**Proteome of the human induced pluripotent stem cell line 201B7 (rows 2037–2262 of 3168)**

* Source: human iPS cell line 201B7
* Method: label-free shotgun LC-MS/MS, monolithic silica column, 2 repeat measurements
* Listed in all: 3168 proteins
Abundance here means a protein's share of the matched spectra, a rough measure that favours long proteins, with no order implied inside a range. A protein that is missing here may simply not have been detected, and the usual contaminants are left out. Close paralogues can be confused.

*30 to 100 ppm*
* AAMP Angio-associated migratory cell protein
* ACAD9 Complex I assembly factor ACAD9, mitochondrial
* ACBD3 Golgi resident protein GCP60
* AGL Glycogen debranching enzyme
* AGRN Agrin
* AHCTF1 Protein ELYS
* AIF1L Allograft inflammatory factor 1-like
* ANAPC7 Anaphase-promoting complex subunit 7
* ANXA4 Annexin A4
* AP1S2 AP-1 complex subunit sigma-2
* AP2S1 AP-2 complex subunit sigma
* AP3M1 AP-3 complex subunit mu-1
* ARFGAP1 ADP-ribosylation factor GTPase-activating protein 1
* ARFGAP2 ADP-ribosylation factor GTPase-activating protein 2
* ARHGEF7 Rho guanine nucleotide exchange factor 7
* ARL6IP5 PRA1 family protein 3
* ARPC5L Actin-related protein 2/3 complex subunit 5-like protein
* ATG4B Cysteine protease ATG4B
* ATOX1 Copper transport protein ATOX1
* ATP2B1 Plasma membrane calcium-transporting ATPase 1
* ATP6AP1 V-type proton ATPase subunit S1
* ATP6V1H V-type proton ATPase subunit H
* BAX Apoptosis regulator BAX
* BLVRB Flavin reductase (NADPH)
* CAB39 Calcium-binding protein 39
* CD276 CD276 antigen
* CD2BP2 CD2 antigen cytoplasmic tail-binding protein 2
* CDS2 Phosphatidate cytidylyltransferase 2
* CDV3 Protein CDV3 homolog
* CHAF1B Chromatin assembly factor 1 subunit B
* CHMP5 Charged multivesicular body protein 5
* CLASP2 CLIP-associating protein 2
* CLU Clusterin
* CMPK1 UMP-CMP kinase
* CNOT7 CCR4-NOT transcription complex subunit 7
* CRNKL1 Crooked neck-like protein 1
* CSNK1A1 Casein kinase I isoform alpha
* CTSA Lysosomal protective protein
* CTSV Cathepsin L2
* CUL5 Cullin-5
* DARS2 Aspartate--tRNA ligase, mitochondrial
* DCAF7 DDB1- and CUL4-associated factor 7
* DCAKD Dephospho-CoA kinase domain-containing protein
* DCLK1 Serine/threonine-protein kinase DCLK1
* DCTN3 Dynactin subunit 3
* DDRGK1 DDRGK domain-containing protein 1
* DENR Density-regulated protein
* DERA Deoxyribose-phosphate aldolase
* DICER1 Endoribonuclease Dicer
* DOCK7 Dedicator of cytokinesis protein 7
* EFHD2 EF-hand domain-containing protein D2
* EHMT2 Histone-lysine N-methyltransferase EHMT2
* ELP1 Elongator complex protein 1
* ELP2 Elongator complex protein 2
* ENY2 Transcription and mRNA export factor ENY2
* EPB41 Protein 4.1
* ERC1 ELKS/Rab6-interacting/CAST family member 1
* ERLIN1 Erlin-1
* ESYT2 Extended synaptotagmin-2
* EXOSC4 Exosome complex component RRP41
* F11R Junctional adhesion molecule A
* FADS2 Acyl-CoA 6-desaturase
* FAF1 FAS-associated factor 1
* FAH Fumarylacetoacetase
* FAM118B Protein FAM118B
* FAM3C Protein FAM3C
* FAM98A Protein FAM98A
* FAU Ubiquitin-like FUBI-ribosomal protein eS30 fusion protein
* FHL1 Four and a half LIM domains protein 1
* GAK Cyclin-G-associated kinase
* GALK1 Galactokinase
* GATAD2A Transcriptional repressor p66-alpha
* GCA Grancalcin
* GEMIN2 Gem-associated protein 2
* GLMN Glomulin
* GLRX5 Glutaredoxin-related protein 5, mitochondrial
* GLUL Glutamine synthetase
* GLYR1 Cytokine-like nuclear factor N-PAC
* GNL2 Nucleolar GTP-binding protein 2
* GNPAT Dihydroxyacetone phosphate acyltransferase
* GOSR2 Golgi SNAP receptor complex member 2
* GPX4 Phospholipid hydroperoxide glutathione peroxidase GPX4
* HAUS1 HAUS augmin-like complex subunit 1
* HDGFL3 Hepatoma-derived growth factor-related protein 3
* HEBP1 Heme-binding protein 1
* HIGD2A HIG1 domain family member 2A, mitochondrial
* HIP1 Huntingtin-interacting protein 1
* HLA-C HLA class I histocompatibility antigen, C alpha chain
* HMOX2 Heme oxygenase 2
* HTT Huntingtin
* IDH3A Isocitrate dehydrogenase [NAD] subunit alpha, mitochondrial
* IGFBP2 Insulin-like growth factor-binding protein 2
* IMP3 U3 small nucleolar ribonucleoprotein protein IMP3
* IMPA1 Inositol monophosphatase 1
* INTS2 Integrator complex subunit 2
* JARID2 Protein Jumonji
* JMJD1C Probable JmjC domain-containing histone demethylation protein 2C
* KIF1A Kinesin-like protein KIF1A
* KIFBP KIF-binding protein
* LAMTOR2 Ragulator complex protein LAMTOR2
* LHPP Phospholysine phosphohistidine inorganic pyrophosphate phosphatase
* LSM12 Protein LSM12
* LUC7L Putative RNA-binding protein Luc7-like 1
* MEAK7 MTOR-associated protein MEAK7
* MED15 Mediator of RNA polymerase II transcription subunit 15
* MEST Mesoderm-specific transcript homolog protein
* MIPEP Mitochondrial intermediate peptidase
* MMUT Methylmalonyl-CoA mutase, mitochondrial
* MORF4L2 Mortality factor 4-like protein 2
* MRPL39 Large ribosomal subunit protein mL39
* MTOR Serine/threonine-protein kinase mTOR
* MTPN Myotrophin
* MYCBP c-Myc-binding protein
* MYO18A Unconventional myosin-XVIIIa
* MYO1E Unconventional myosin-Ie
* NIF3L1 NIF3-like protein 1
* NIT1 Deaminated glutathione amidase
* NMD3 60S ribosomal export protein NMD3
* NOP14 Nucleolar protein 14
* NT5C 5'(3')-deoxyribonucleotidase, cytosolic type
* NTMT1 N-terminal Xaa-Pro-Lys N-methyltransferase 1
* NUCB2 Nucleobindin-2
* NUDT16 U8 snoRNA-decapping enzyme
* OARD1 ADP-ribose glycohydrolase OARD1
* OSBP Oxysterol-binding protein 1
* OSBPL9 Oxysterol-binding protein-related protein 9
* PAIP1 Polyadenylate-binding protein-interacting protein 1
* PALM2AKAP2 PALM2-AKAP2 fusion protein
* PCCA Propionyl-CoA carboxylase alpha chain, mitochondrial
* PCM1 Pericentriolar material 1 protein
* PEX5 Peroxisomal targeting signal 1 receptor
* PHIP PH-interacting protein
* PIK3C2A Phosphatidylinositol 4-phosphate 3-kinase C2 domain-containing subunit alpha
* PLBD2 Putative phospholipase B-like 2
* PLOD3 Multifunctional procollagen lysine hydroxylase and glycosyltransferase LH3
* PLPBP Pyridoxal phosphate homeostasis protein
* PMVK Phosphomevalonate kinase
* POLDIP2 Polymerase delta-interacting protein 2
* POLR3C DNA-directed RNA polymerase III subunit RPC3
* POU2F1 POU domain, class 2, transcription factor 1
* PPOX Protoporphyrinogen oxidase
* PPP1CC Serine/threonine-protein phosphatase PP1-gamma catalytic subunit
* PPP1R10 Serine/threonine-protein phosphatase 1 regulatory subunit 10
* PRKACA cAMP-dependent protein kinase catalytic subunit alpha
* PRKAR2B cAMP-dependent protein kinase type II-beta regulatory subunit
* PSMG3 Proteasome assembly chaperone 3
* PTGES2 Prostaglandin E synthase 2
* PUDP Pseudouridine-5'-phosphatase
* RAB13 Ras-related protein Rab-13
* RAB1B Ras-related protein Rab-1B
* RAB8A Ras-related protein Rab-8A
* RAB9A Ras-related protein Rab-9A
* RBBP5 Retinoblastoma-binding protein 5
* RBM15 RNA-binding protein 15
* RBM22 Pre-mRNA-splicing factor RBM22
* RBM3 RNA-binding protein 3
* REXO2 Oligoribonuclease, mitochondrial
* RIDA 2-iminobutanoate/2-iminopropanoate deaminase
* RMDN1 Regulator of microtubule dynamics protein 1
* RNF2 E3 ubiquitin-protein ligase RING2
* RPL22L1 Ribosomal protein eL22-like
* RPP14 Ribonuclease P protein subunit p14
* RPS6KA1 Ribosomal protein S6 kinase alpha-1
* RRM2 Ribonucleoside-diphosphate reductase subunit M2
* RTCA RNA 3'-terminal phosphate cyclase
* SAMD4B Protein Smaug homolog 2
* SCAF4 SR-related and CTD-associated factor 4
* SCOC Short coiled-coil protein
* SCPEP1 Retinoid-inducible serine carboxypeptidase
* SEC22B Vesicle-trafficking protein SEC22b
* SEC61G Protein transport protein Sec61 subunit gamma
* SEH1L Nucleoporin SEH1
* SELENOI Ethanolaminephosphotransferase 1
* SFRP2 Secreted frizzled-related protein 2
* SH3GLB2 Endophilin-B2
* SHMT1 Serine hydroxymethyltransferase, cytosolic
* SHPK Sedoheptulokinase
* SKA3 Spindle and kinetochore-associated protein 3
* SLC7A5 Large neutral amino acids transporter small subunit 1
* SLK STE20-like serine/threonine-protein kinase
* SLTM SAFB-like transcription modulator
* SMG1 Serine/threonine-protein kinase SMG1
* SNAP23 Synaptosomal-associated protein 23
* SNRPC U1 small nuclear ribonucleoprotein C
* SPC25 Kinetochore protein Spc25
* SPCS3 Signal peptidase complex subunit 3
* SPINT1 Kunitz-type protease inhibitor 1
* SPTLC2 Serine palmitoyltransferase 2
* STRN Striatin
* STRN4 Striatin-4
* SUN1 SUN domain-containing protein 1
* TAB1 TGF-beta-activated kinase 1 and MAP3K7-binding protein 1
* TACC3 Transforming acidic coiled-coil-containing protein 3
* TBCC Tubulin-specific chaperone C
* THOC5 THO complex subunit 5
* THUMPD1 THUMP domain-containing protein 1
* TIMM17B Mitochondrial import inner membrane translocase subunit Tim17-B
* TLE1 Transducin-like enhancer protein 1
* TMCO1 Calcium load-activated calcium channel
* TMEM126A Transmembrane protein 126A
* TMTC3 Protein O-mannosyl-transferase TMTC3
* TMX2 Thioredoxin-related transmembrane protein 2
* TOMM6 Mitochondrial import receptor subunit TOM6 homolog
* TRAPPC5 Trafficking protein particle complex subunit 5
* TRIM25 E3 ubiquitin/ISG15 ligase TRIM25
* TRIM33 E3 ubiquitin-protein ligase TRIM33
* TRNT1 CCA tRNA nucleotidyltransferase 1, mitochondrial
* TST Thiosulfate sulfurtransferase
* TTK Dual specificity protein kinase TTK
* UBA5 Ubiquitin-like modifier-activating enzyme 5
* UBE2E3 Ubiquitin-conjugating enzyme E2 E3
* UBE4A Ubiquitin conjugation factor E4 A
* UBR7 Putative E3 ubiquitin-protein ligase UBR7
* UBXN4 UBX domain-containing protein 4
* UFM1 Ubiquitin-fold modifier 1
* UTP6 U3 small nucleolar RNA-associated protein 6 homolog
* VPS18 Vacuolar protein sorting-associated protein 18 homolog
* WASHC2A WASH complex subunit 2A
* WASL Actin nucleation-promoting factor WASL
* WDFY1 WD repeat and FYVE domain-containing protein 1
* WDR44 WD repeat-containing protein 44
* WDR82 WD repeat-containing protein 82
* YME1L1 ATP-dependent zinc metalloprotease YME1L1
* ZC3H4 Zinc finger CCCH domain-containing protein 4
* ZCCHC8 Zinc finger CCHC domain-containing protein 8
* ZNF207 BUB3-interacting and GLEBS motif-containing protein ZNF207